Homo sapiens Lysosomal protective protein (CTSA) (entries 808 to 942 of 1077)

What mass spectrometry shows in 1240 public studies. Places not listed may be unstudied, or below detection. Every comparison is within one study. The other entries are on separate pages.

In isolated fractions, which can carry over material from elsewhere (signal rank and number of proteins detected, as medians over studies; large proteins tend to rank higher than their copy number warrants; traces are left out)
- lung cancer cell lines, culture medium  rank 930 of 4100 (1 study)
- iPSC-derived astrocytes, culture medium  rank 900 of 3100 (1 study)
- angular gyrus, sarkosyl-insoluble fraction  rank 1100 of 4000 (1 study)
- U2OS cells, mitochondria-enriched membranes  rank 1100 of 3900 (1 study)
- NB-EBC1 cells, plasma membrane  rank 1200 of 5000 (1 study)
- IMR-5 cells, plasma membrane  rank 1200 of 4500 (1 study)
- vascular smooth muscle cells, extracellular vesicles  rank 1100 of 3900 (1 study)
- glioblastoma cells, mitochondria-associated membranes  rank 1500 of 7500 (1 study)
- cancer-associated fibroblasts, culture medium  rank 1200 of 4100 (1 study)
- retina, lysis buffer extract  rank 1300 of 4400 (1 study)
- Huh7 cells, cytoplasm  rank 1500 of 5700 (1 study)
- NGP cells, plasma membrane  rank 1600 of 5500 (1 study)

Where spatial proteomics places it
- lysosome  U2OS cells, Flp-In 293 cells, MRC-5 cells, fibroblasts, HFFF2 cells, liver, HEK293 cells, SGBS adipocytes, SGBS preadipocytes, CFBE41o- cells, A549 cells

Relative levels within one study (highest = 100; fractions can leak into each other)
- central nervous system cancer cell lines 100, biliary tract cancer cell lines 74, skin cancer cell lines 68, liver cancer cell lines 68, down to haematopoietic and lymphoid cancer cell lines 27
- HCC1569 cells 100, SK-BR-3 cells 67, HCC1954 cells 36, MCF7 cells 34, down to BT-549 cells 28
- HCC1419 cells 100, T47D cells 52, MDA-MB-157 cells 38, MCF7 cells 32, down to HCC1143 cells 24
- SUM185PE cells 100, HCC2157 cells 67, MDA-MB-231 cells 67, HCC1937 cells 51, down to BT-549 cells 36
- foreskin fibroblasts 100, induced pluripotent stem cells 14, embryoid bodies 14
- HT-29 cells 100, RKO cells 81, induced pluripotent stem cells 43
- foreskin fibroblasts 100, embryoid bodies 45, embryonic stem cells 34
- foreskin fibroblasts 100, embryoid bodies 67, embryonic stem cells 39
- Mono-Mac-6 cells 100, U-937 cells 99, MM1 cells 87, PL-21 cells 76, down to RS4;11 cells 13
- SK-MEL-3 cells 100, SH-4 cells 27, SK-MEL-1 cells 15, G-361 cells 14, down to A375 cells 4
- TALL-104 cells 100, COG-LL-355h cells 44, Kasumi-10 cells 43, COG-LL-394h cells 41, down to TANOUE cells 18
- TT cells 100, SU.86.86 cells 89, KYSE-270 cells 52, COR-L24 cells 35
- foreskin fibroblasts 100, 2102Ep cells 45, embryonic stem cells 13
- HUVEC 100, iPSC-derived endothelial cells 42, induced pluripotent stem cells 17
- SK-N-AS cells 100, CAL-33 cells 69, HEK293T cells 29, Jurkat cells 27
- RPE1 cells 100, U2OS cells 51, HCT116 cells 35, HEK293T cells 33
- PLC/PRF/5 cells 100, HepG2 cells 64, HuH-6 cells 49, HuH-1 cells 41, down to SNU-182 cells 17
- NCI-H2030 cells 100, SK-MEL-2 cells 97, NCI-H1975 cells 84, BLM cells 62, down to K562 cells 13
- AsPC-1 cells 100, Panc 10.05 cells 94, MIA PaCa-2 cells 79, HPAC cells 67, down to SW1990 cells 38
- GAMG cells 100, HepG2 cells 72, A549 cells 69, MCF7 cells 39, down to K562 cells 6
- PLC/PRF/5 cells 100, HepG2 cells 64, Huh-6 cells 49, HuH-1 cells 41, down to SNU-182 cells 17
- GIN8 cells membranes 100, GIN31 cells membranes 83, GIN28 cells membranes 34, astrocytes membranes 33
- pancreatic stellate cells 100, PANC-1 and stellate cell co-culture 58, PANC-1 cells 43
- KURAMOCHI cells 100, IGROV1 cells 97, JHOC-5 cells 91, CaOV3 cells 77, down to A2780 cells 28
- MOLM-16 cells 100, NOMO-1 cells 59, K562 cells 25
- MDA-MB-231 cells 100, MCF10A cells 76, BT-549 cells 2
- fractions of HEK293T cells: REEP5-positive ER membrane vesicles 100, microsomes 87, whole 53
- fractions of MDA-MB-231 cells: large extracellular vesicles 100, blebbisomes 93, motile vesicles 86, small extracellular vesicles 35

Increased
- 6 Gy irradiation (48 h) vs untreated, in PBRM1 knockout cells — human 1BR3-hTERT immortalized fibroblasts — 2.4x (n=2)
- long-term zinc treatment vs untreated — human 22Rv1 prostate cancer cells — 1.7x (n=3)
- BRAF-inhibitor-resistant A375R vs parental A375, both DMSO-treated — BRAF-inhibitor-resistant human A375R melanoma cells selected with PLX4032 vs human A375 melanoma cells — 1.6x (n=4)
- gefitinib (48 h) vs untreated, both with control siRNA — human A431 epidermoid carcinoma cells — 1.5x (n=3)
- gefitinib (24 h) vs untreated, both with BCL6 siRNA — human A431 epidermoid carcinoma cells — 1.3x (n=3)
- gefitinib (48 h) vs untreated, both with BCL6 siRNA — human A431 epidermoid carcinoma cells — 1.4x (n=3)
- doxycycline-induced EWSR1-FLI1 knockdown vs untreated — human A673 Ewing sarcoma cells with doxycycline-inducible EWSR1-FLI1 shRNA — 1.6x (n=3)
- adrenocortical tumour vs normal adrenal tissue — adrenal gland tissue from children — 1.7x (n=32)
- EBV infection (2 days) vs uninfected — primary B cells isolated from human peripheral blood and cultured — 1.4x (n=3)
- EBV infection (4 days) vs uninfected — primary B cells isolated from human peripheral blood and cultured — 1.4x (n=3)
- EBV infection (7 days) vs uninfected — primary B cells isolated from human peripheral blood and cultured — 1.4x (n=3)
- 24 h after induction vs uninduced, both DMSO vehicle — chromatin fraction of human BLaER1 cells — 2.3x (n=3)
- triple-negative breast tumor vs matched adjacent non-tumor tissue — surgically resected breast tissue from patients with triple-negative breast cancer — 2x (n=9)
- hESC-macrophage engraftment vs no macrophages, day 3 — engineered cardiac microtissues from human embryonic stem cell-derived cardiomyocytes and fibroblasts — 2.2x (n=7)
- hESC-macrophage engraftment vs no macrophages, day 14 — engineered cardiac microtissues from human embryonic stem cell-derived cardiomyocytes and fibroblasts — 2.1x (n=9)
- tazemetostat vs DMSO, wild-type HIV-1 infection — human CD4+ T cells infected in vitro with wild-type HIV-1 — 1.7x (n=6)
- 96 h after BCR stimulation vs before stimulation — primary chronic lymphocytic leukemia B cells from peripheral blood of patients, cultured ex vivo — 11x (n=6)
- cortical organoids (IDMA medium) vs undifferentiated iPSCs — 10-week cortical organoids differentiated from human induced pluripotent stem cells vs human induced pluripotent stem cells (UCLiOO017-A-1 line) — 1.8x (n=3)
- cortical organoids (BrainPhys medium) vs undifferentiated iPSCs — 10-week cortical organoids differentiated from human induced pluripotent stem cells vs human induced pluripotent stem cells (UCLiOO017-A-1 line) — 4.1x (n=3)
- Torin plus ATR inhibitor vs Torin alone — cultured human cells (FamC set) — 1.5x (n=4)
- Torin plus ATR inhibitor vs Torin alone — cultured human cells (FamB set) — 1.9x (n=4)
- 14 days of differentiation (PBS) vs undifferentiated — human neural stem cells differentiated in culture for 14 days vs human neural stem cells in culture — 1.7x (n=3)
- 30 days of differentiation vs undifferentiated stem cells — human neocortex-derived neuroepithelial stem cell cultures — 1.9x (n=3)
- 60 days of differentiation vs undifferentiated stem cells — human neocortex-derived neuroepithelial stem cell cultures — 4x (n=3)
- 90 days of differentiation vs undifferentiated stem cells — human neocortex-derived neuroepithelial stem cell cultures — 3x (n=3)
- 120 days of differentiation vs undifferentiated stem cells — human neocortex-derived neuroepithelial stem cell cultures — 6.2x (n=2)
- embryoid body differentiation vs undifferentiated stem cells — embryoid bodies differentiated from human HS980 embryonic stem cells vs human HS980 embryonic stem cells — 1.6x (n=3)
- doxycycline-induced EWSR1-FLI1 knockdown vs untreated — human EW-1 Ewing sarcoma cells with doxycycline-inducible EWSR1-FLI1 shRNA — 1.6x (n=3)
- doxycycline-induced EWSR1-FLI1 knockdown vs untreated — human EW-22 Ewing sarcoma cells with doxycycline-inducible EWSR1-FLI1 shRNA — 1.7x (n=3)
- doxycycline-induced EWSR1-ERG knockdown vs untreated — human EW-3 Ewing sarcoma cells with doxycycline-inducible EWSR1-ERG shRNA — 1.6x (n=3)
- differentiated glioma cells vs glioma stem-like cells — conditioned medium of patient-derived human glioblastoma cell lines MGG4, MGG6 and MGG8 — 8.4x (n=3)
- 5 µM DDI199 (48 h) vs untreated — patient-derived GNS166 glioma stem cells — 2.3x (n=3)
- YRDC knockdown vs control knockdown, both in high threonine medium — human GSC456 glioblastoma stem cells — 2.6x (n=4)
- gefitinib-resistant HCC827/GR vs parental HCC827 — human HCC827 lung adenocarcinoma cells — 2.2x (n=3)
- chronic heat stress 39 °C for 4 days vs 37 °C, wild type — human HEK293T cells — 1.7x (n=3)
- chronic heat stress 39 °C for 4 days vs 37 °C, Hsp90α knockout — human HEK293T cells — 1.8x (n=3)
- 14 days on 2D polystyrene vs day 0 — CD34-positive hematopoietic stem cells from mobilized peripheral blood of healthy donors, expanded in vitro — 1.7x (n=4)
- 14 days on 3D PDMS scaffolds vs day 0 — CD34-positive hematopoietic stem cells from mobilized peripheral blood of healthy donors, expanded in vitro — 1.8x (n=4)
- day 20 of HC3X differentiation vs day 0 undifferentiated — human induced pluripotent stem cells undergoing hepatogenic differentiation — 15x (n=4)
- venetoclax-azacitidine resistant subline vs parental — human HL-60 acute myeloid leukemia cells — 2x (n=4)
- sodium butyrate (0.5 mM, 5 days) vs undifferentiated — human HL-60 clone 15 cells — 1.6x (n=4)
- PHD2 and GSTP1 double knockout vs control — human HT29 colorectal cancer cells — 1.7x (n=3)
- ADAM15 siRNA knockdown vs non-targeting control siRNA — serum-free conditioned medium of human HTB94 chondrosarcoma cells — 1.6x (n=3)
- ionizing radiation-induced senescence vs proliferating cells — human hTERT RPE-1 retinal pigment epithelial cells — 1.9x (n=4)
- replicative senescent vs proliferative — NP-40-insoluble fraction of human IMR90 lung fibroblasts — 1.7x (n=4)
- replicative senescent vs proliferative, both ATP-supplemented — NP-40-insoluble fraction of human IMR90 lung fibroblasts — 2.1x (n=4)
- replicative senescent vs proliferative, both ATP-supplemented — NP-40-soluble fraction of human IMR90 lung fibroblasts — 1.9x (n=4)
- replicative senescent vs proliferative — total lysate of human IMR90 lung fibroblasts — 1.5x (n=4)
- Inflachromene (5 days) vs untreated — proliferative early-passage human IMR90 lung fibroblasts — 1.7x (n=3)
- induced hepatocytes vs iPSCs, both control — induced hepatocytes differentiated from human iPSCs in culture vs human induced pluripotent stem cells — 7.1x (n=5)
- Ngn2-induced neurons (18 days) vs hiPSCs — human hiPSC-derived Ngn2-induced neurons vs human hiPSCs — 2.3x (n=2)
- day 2 vs day 0 of neuronal differentiation — H9 human embryonic stem cells differentiating into induced neurons by NGN2 induction — 1.3x (n=2)
- day 4 vs day 0 of neuronal differentiation — H9 human embryonic stem cells differentiating into induced neurons by NGN2 induction — 1.5x (n=2)
- day 6 vs day 0 of neuronal differentiation — H9 human embryonic stem cells differentiating into induced neurons by NGN2 induction — 1.4x (n=2)
- day 10 vs day 0 of neuronal differentiation — H9 human embryonic stem cells differentiating into induced neurons by NGN2 induction — 1.4x (n=2); this study has 2 more such comparisons
- day 7 of neuronal induction vs undifferentiated iPSCs — human iPSC-derived cells carrying doxycycline-inducible NGN2, cultured feeder-free — 2.6x (n=3)
- day 14 of neuronal induction vs undifferentiated iPSCs — human iPSC-derived cells carrying doxycycline-inducible NGN2, cultured feeder-free — 2.4x (n=3)
- aneurysm tissue without thrombus vs control aorta — infrarenal abdominal aorta tissue from human adults — 2.7x (n=5)
- iPSC-derived endothelial cells (day 21) vs undifferentiated iPSCs — human iPSC-derived endothelial cells vs human induced pluripotent stem cells — 2.6x (n=3)
- day 17 of differentiation vs day 0 — human induced pluripotent stem cells differentiated into keratinocytes in culture — 2.6x (n=5)
- day 7 of neuronal differentiation vs undifferentiated iPSCs — human KOLF2.1J iPSCs differentiated into neurons in culture — 1.6x (n=5)
- day 10 of neuronal differentiation vs undifferentiated iPSCs — human KOLF2.1J iPSCs differentiated into neurons in culture — 1.7x (n=5)
- day 14 of neuronal differentiation vs undifferentiated iPSCs — human KOLF2.1J iPSCs differentiated into neurons in culture — 1.5x (n=5)
- day 21 of neuronal differentiation vs undifferentiated iPSCs — human KOLF2.1J iPSCs differentiated into neurons in culture — 1.6x (n=5)
- day 7 of differentiation vs day 0 iPSCs — human Ff-I01 iPSCs differentiated into hepatocyte-like cells in 2D culture — 1.8x (n=3)
- day 9 of differentiation vs day 0 iPSCs — human Ff-I01 iPSCs differentiated into hepatocyte-like cells in 2D culture — 2.5x (n=3)
- day 11 of differentiation vs day 0 iPSCs — human Ff-I01 iPSCs differentiated into hepatocyte-like cells in 2D culture — 4x (n=3)
- day 13 of differentiation vs day 0 iPSCs — human Ff-I01 iPSCs differentiated into hepatocyte-like cells in 2D culture — 5.9x (n=3); this study has 2 more such comparisons
- basal-out suspension culture vs Matrigel culture, both in differentiation medium for 6 days — human jejunal enteroids derived from adult stem cells — 2.7x (n=4)
- apical-out suspension culture vs Matrigel culture, both in differentiation medium for 6 days — human jejunal enteroids derived from adult stem cells — 5x (n=4)
- MYLIP knockdown vs non-targeting control — lysosomes isolated by Lyso-IP from human K562 CRISPRi cells (total lysosomal extract) — 1.7x (n=3)
- differentiation day 1 (24 h) vs proliferating myoblasts (day -1) — immortalized human KM155C25 skeletal muscle satellite cells — 2.1x (n=3)
- differentiation day 2 (48 h) vs proliferating myoblasts (day -1) — immortalized human KM155C25 skeletal muscle satellite cells — 2.2x (n=3)
- differentiation day 3 (72 h) vs proliferating myoblasts (day -1) — immortalized human KM155C25 skeletal muscle satellite cells — 1.9x (n=3)
- differentiation day 4 (96 h) vs proliferating myoblasts (day -1) — immortalized human KM155C25 skeletal muscle satellite cells — 1.7x (n=3)
- hepatocellular carcinoma tumor vs adjacent non-tumor tissue — liver tissue from patients with hepatocellular carcinoma — 1.6x (n=124)
- hepatocellular carcinoma tumor vs adjacent non-tumorous liver — immune cell-depleted cell pellets (tumor, hepatocyte and stromal cells) from liver tissue of patients with hepatocellular carcinoma — 1.8x (n=29)
- severe alcohol-related hepatitis vs healthy liver — RIPA-soluble protein fraction of human liver tissue — 5.4x (n=11)
- severe alcohol-related hepatitis vs alcohol-related cirrhosis — RIPA-soluble protein fraction of human liver tissue — 3.4x (n=12)
- severe alcohol-related hepatitis vs healthy liver — RIPA-insoluble protein fraction of human liver tissue — quantified only in Alcoholic hepatitis (n=11)
- MALAT1 knockdown vs negative control — human LM3 hepatocellular carcinoma cells — 1.6x (n=3)
- 10 nM R1881 vs ethanol vehicle — human LNCaP cells grown in charcoal-stripped serum medium — 1.7x (n=3)
- lung adenocarcinoma vs matched adjacent normal lung — surgically resected lung tissue from lung adenocarcinoma patients — 1.8x (n=22)
- CL1-5 cell line vs CL1-0 cell line — membrane proteins from human lung adenocarcinoma cell lines — 2x (n=3)
- TGF-β1 (10 days) vs untreated — human MCF10A cells — 1.8x (n=2)
- co-culture with neural progenitor cells vs spheroids alone — human MCF-7 breast cancer cells FACS-sorted from 3D spheroids — 1.5x (n=4)
- palbociclib (7 days) vs DMSO, in serum-containing medium — human MDA-MB-231 breast cancer cells — 1.9x (n=2)
- palbociclib (7 days) vs DMSO, serum-free medium for the last 24 h — human MDA-MB-231 breast cancer cells — 2x (n=3)
- M2a (M-CSF, then IL-4 and IL-13) vs M1 (GM-CSF, then LPS and IFN-γ) — primary human monocyte-derived macrophages differentiated in vitro from blood CD14+ monocytes — 3.6x (n=4)
- M2c (M-CSF, then IL-10) vs M1 (GM-CSF, then LPS and IFN-γ) — primary human monocyte-derived macrophages differentiated in vitro from blood CD14+ monocytes — 3.7x (n=4)
- differentiation medium vs proliferation medium — immortalized human skeletal muscle cells (7304.1 line) in differentiation medium vs immortalized human skeletal muscle cells (7304.1 line) in proliferation medium — 1.8x (n=3)
- ALKAL2 with lorlatinib vs ALKAL2 alone, 24 h — human NB1 neuroblastoma cells — 1.4x (n=2)
- MEK inhibitor (72 h) vs DMSO — human high-grade serous ovarian cancer cells — 1.5x (n=3)
- PRLX-93936 (500 nM, 10 h) vs DMSO — human PANC-1 pancreatic cancer cells — 1.9x (n=3)